**Mus musculus Olfml2b Olfactomedin-like protein 2B**

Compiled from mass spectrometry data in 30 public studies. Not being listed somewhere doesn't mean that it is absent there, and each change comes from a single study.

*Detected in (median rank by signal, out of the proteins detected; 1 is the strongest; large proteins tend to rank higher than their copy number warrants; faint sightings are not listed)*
- ascites: no. 340 of 1500 (2 studies, 320 to 360)
- amniotic fluid: no. 350 of 530 (1 study)
- Hoxb8-derived neutrophils: no. 1100 of 3900 (1 study)
- blood plasma: no. 920 of 2400 (1 study)
- bone marrow neutrophils: no. 1300 of 4000 (3 studies, 400 to 1800)
- blood myeloid cells: no. 2100 of 6000 (1 study)
- lung fibroblasts: no. 2300 of 7100 (1 study)
- lung neutrophils: no. 1800 of 4000 (2 studies, 1100 to 2500)
- tendon: no. 1400 of 2300 (1 study)
- pelvis: no. 3300 of 6100 (1 study)
- calvaria: no. 3000 of 4600 (1 study)
- nucleus pulposus: no. 2900 of 4300 (1 study)
- cardiac outflow tract: no. 3600 of 6200 (1 study)
- femur: no. 3700 of 6200 (1 study)
- thoracic aorta: no. 4200 of 7900 (1 study)
- sciatic nerve: no. 4000 of 7100 (2 studies, 3200 to 4800)
- forearm bone: no. 3800 of 6400 (1 study)
- embryonic fibroblasts: no. 4100 of 6700 (5 studies, 550 to 4500)

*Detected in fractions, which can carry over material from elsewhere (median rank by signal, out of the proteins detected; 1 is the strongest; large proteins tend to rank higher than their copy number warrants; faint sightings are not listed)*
- SCLC cells, extracellular vesicles: no. 250 of 2300 (1 study)
- pancreatic cancer cells, culture medium: no. 310 of 2800 (1 study)
- 8661 pancreatic cancer cells, culture medium: no. 370 of 2600 (1 study)
- 9091 pancreatic cancer cells, culture medium: no. 390 of 2700 (1 study)

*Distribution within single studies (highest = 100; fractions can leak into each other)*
- fractions of neural stem cells: nucleus 100, cytosol 28, whole 15

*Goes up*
- low-quality vs standard-quality feeder layer, medium at 6 h, in conditioned medium of lethally irradiated mouse 3T3-J2 fibroblast feeder cells: 3.6-fold (n=3)
- low-quality vs standard-quality feeder layer, medium at 16 h, in conditioned medium of lethally irradiated mouse 3T3-J2 fibroblast feeder cells: 2.7-fold (n=3)
- trametinib plus nintedanib (7 days) vs untreated, in secreted proteins in concentrated culture supernatant of mouse 9091 pancreatic cancer cells: 1.7-fold (n=3)
- Slc33a1 knockout with empty vector vs Slc33a1 cDNA add-back, in Slc33a1 knockout KPK mouse lung cancer cells: 2.7-fold (n=3)
- 450 mOsm/l medium vs 350 mOsm/l control, both at 37 °C, in quiescent primary lung fibroblasts from mice, grown to confluence in culture: 1.5-fold (n=2)

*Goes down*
- day 15 vs day 13, in amniotic fluid of mouse fetuses: 2.6-fold (n=3)
- Wnt5a/Wnt5b double knockout vs wild type, both given DSS, in blood neutrophils from adult mice with DSS-induced colitis: 13-fold (n=3)
- 200 nM halofuginone (5 h) vs untreated, in eIF2α S/S cells, in mouse embryonic fibroblasts with wild-type eIF2α (S/S): 2.3-fold (n=2)
- BB94 vs DMSO, in conditioned medium of cultured pancreatic cancer cells derived from KPCP mouse tumors: 1.8-fold (n=3)

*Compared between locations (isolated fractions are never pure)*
- nucleus vs whole cell input, in mouse neural stem cells: 6-fold higher (n=4)
- nucleus vs cytosol, in mouse neural stem cells: 3.5-fold higher (n=4)

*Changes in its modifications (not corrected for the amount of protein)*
- S258 phosphorylation (Q3V1G4): 32 °C vs 37 °C, both in 350 mOsm/l medium, in quiescent primary lung fibroblasts from mice, grown to confluence in culture: 1.7-fold higher (n=2)